Effect of one hour of RIPK-IN-4 on the RIPK2 proximity interactome in human Flp-In T-REx 293 cells

RIPK2 fused to miniTurbo was expressed in HEK293-derived cells and treated for one hour with the RIPK2 inhibitor RIPK-IN-4 (2.5 µM) or DMSO, with biotin present during the treatment. The study describes this compound as an inhibitor that also promotes RIPK2 degradation, so the comparison asks which neighbours move closer to or away from the kinase as it is inhibited.

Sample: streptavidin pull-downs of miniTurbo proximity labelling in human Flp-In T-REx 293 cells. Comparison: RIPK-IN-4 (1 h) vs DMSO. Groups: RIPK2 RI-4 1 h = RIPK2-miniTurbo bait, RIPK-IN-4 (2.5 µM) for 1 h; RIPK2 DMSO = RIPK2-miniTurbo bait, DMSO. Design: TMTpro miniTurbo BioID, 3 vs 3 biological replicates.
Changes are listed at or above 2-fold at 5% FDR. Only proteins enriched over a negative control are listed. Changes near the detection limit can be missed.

Of 2676 proteins tested, 1 was higher and 1 lower in “RIPK2 RI-4 1 h” than in “RIPK2 DMSO”.

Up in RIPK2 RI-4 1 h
gene name	name	fold	q
RAP1B	Ras-related protein Rap-1b	2.3x	0.002

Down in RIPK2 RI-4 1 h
gene	protein	fold	q
TRAPPC13	Trafficking protein particle complex subunit 13	2.4x	7e-05

TRAPPC13, a subunit of the TRAPP membrane-trafficking complex that is enriched near RIPK2 relative to a GFP control, is lower after treatment, while the small GTPase RAP1B is higher. Few proteins pass the strict significance threshold at this early time.